## Rattus norvegicus Pre-rRNA-processing protein TSR2 homolog (Tsr2)

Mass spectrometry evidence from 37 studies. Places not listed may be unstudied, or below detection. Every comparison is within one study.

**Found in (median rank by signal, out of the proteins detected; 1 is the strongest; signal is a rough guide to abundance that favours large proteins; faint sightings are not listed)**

  PC12 cells  rank 920 of 3900 (1 study)
  brain  rank 1200 of 3600 (4 studies, 820 to 1600)
  frontal cortex  rank 1600 of 5800 (2 studies, 1000 to 2200)
  medial amygdala  rank 1600 of 4500 (1 study)
  cerebral cortex  rank 1600 of 3900 (1 study)
  hippocampus  rank 2000 of 5200 (6 studies, 970 to 3300)
  heart  rank 2100 of 5400 (4 studies, 1700 to 4200)
  submandibular gland  rank 2000 of 4700 (1 study)
  kidney  rank 2600 of 7600 (2 studies, 1500 to 3700)
  medial prefrontal cortex  rank 2000 of 4500 (1 study)
  cultured neuronal cells  rank 2400 of 6300 (1 study)
  NR8383 cells  rank 2500 of 6000 (1 study)
  trigeminal ganglion  rank 2400 of 4800 (1 study)
  spinal cord  rank 2900 of 6700 (2 studies, 2400 to 3400)
  neocortex  rank 2100 of 3300 (1 study)
  glomerulus  rank 3000 of 6200 (1 study)
  kidney tubules  rank 3000 of 5900 (1 study)
  INS-1E cells  rank 3100 of 6300 (2 studies, 1700 to 4600)
  INS-1 cells  rank 2900 of 5000 (1 study)
  cardiomyocytes  rank 2600 of 4000 (1 study)
  liver  rank 3200 of 5900 (2 studies, 2300 to 4100)
  bone marrow mesenchymal stromal cells  rank 3700 of 7300 (1 study)
  heart primordium  rank 4000 of 7200 (1 study)
  cortical neurons  rank 3200 of 4700 (1 study)
  primitive heart tube  rank 4100 of 7100 (1 study)
  neurointermediate lobe of pituitary  rank 4300 of 7400 (2 studies, 4100 to 4400)

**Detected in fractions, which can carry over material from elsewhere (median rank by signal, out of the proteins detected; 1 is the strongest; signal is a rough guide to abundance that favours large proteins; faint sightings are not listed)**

  INS-1E cells, cytoplasm  rank 1400 of 6800 (1 study)

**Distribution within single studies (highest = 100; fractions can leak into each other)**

  fractions of INS-1E cells: cytoplasm 100, whole 15, membranes 3, nucleus 2

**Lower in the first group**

  right cerebral cortex of adult rats | MCAO with 7 days reperfusion vs sham | 3.1-fold (n=4)

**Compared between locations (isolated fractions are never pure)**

  Rattus norvegicus INS-1E cells | cytoplasm vs total lysate | 5.4-fold higher (n=3)
  Rattus norvegicus INS-1E cells | membrane fraction vs total lysate | 5.9-fold lower (n=3)
  Rattus norvegicus INS-1E cells | nucleus vs total lysate | 8.6-fold lower (n=3)